# CYCS – Cytochrome c, Canis lupus

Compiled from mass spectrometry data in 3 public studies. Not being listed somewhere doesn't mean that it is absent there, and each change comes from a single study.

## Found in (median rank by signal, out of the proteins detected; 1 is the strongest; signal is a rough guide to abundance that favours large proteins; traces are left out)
- cerebrospinal fluid | rank 330 of 1000 (1 study)
- MDCK cells (Canis lupus familiaris with Influenza A virus) | rank 390 of 1300 (1 study)
- SI-6 cells (Canis lupus familiaris with Influenza A virus) | rank 570 of 1300 (1 study)

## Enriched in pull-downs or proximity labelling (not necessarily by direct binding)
- claudin 1 pull-down vs GFP alone [anti-GFP pull-downs from MDCK-C7 cells expressing tagged human claudins or GFP]: 2-fold (n=4)
- claudin 14 pull-down vs GFP alone [anti-GFP pull-downs from MDCK-C7 cells expressing tagged human claudins or GFP]: 2.2-fold (n=4)
- claudin 18.1 pull-down vs GFP alone [anti-GFP pull-downs from MDCK-C7 cells expressing tagged human claudins or GFP]: 3.1-fold (n=4)
- claudin 2 pull-down vs GFP alone [anti-GFP pull-downs from MDCK-C7 cells expressing tagged human claudins or GFP]: 2.5-fold (n=4); this study has 2 more such comparisons

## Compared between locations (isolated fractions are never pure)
- SEC fraction 3 (EV-enriched) vs intact CSF [pooled cerebrospinal fluid from dogs]: 2.6-fold lower (n=3)
- SEC fraction 3 vs SEC fraction 5 [pooled cerebrospinal fluid from dogs]: 15-fold higher (n=3)